# galE UDP-glucose 4-epimerase, Bacillus subtilis [P55180]

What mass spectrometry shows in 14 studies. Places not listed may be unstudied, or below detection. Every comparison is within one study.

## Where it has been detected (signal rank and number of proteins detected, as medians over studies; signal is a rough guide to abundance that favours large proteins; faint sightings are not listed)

• pellicle biofilm | rank 340 of 2500 (1 study)
• cultured cells | rank 340 of 1600 (9 studies, middle half 320 to 370)
• spores and germinating cells | rank 400 of 1500 (1 study)
• spores | rank 500 of 1500 (2 studies, 440 to 570)

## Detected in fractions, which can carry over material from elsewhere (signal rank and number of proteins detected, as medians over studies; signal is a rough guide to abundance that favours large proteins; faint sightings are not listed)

• cultured cells, soluble fraction | rank 170 of 1700 (1 study)
• cultured cells, cytosol | rank 240 of 800 (1 study)

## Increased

• 3% ethanol (60 min) vs untreated — Bacillus subtilis PY79 wild-type cells — 1.8x (n=3)
• 3% ethanol (60 min) vs untreated, in stressosome deletion strain — Bacillus subtilis PY79 cells with clean deletion of rsbRA-rsbS and all other stressosome components — 1.6x (n=3)
• 20 h vs 8 h of biofilm growth — pellicle biofilm of Bacillus subtilis NCIB 3610 — 1.6x (n=3)
• 32 h vs 8 h of biofilm growth — pellicle biofilm of Bacillus subtilis NCIB 3610 — 1.8x (n=3)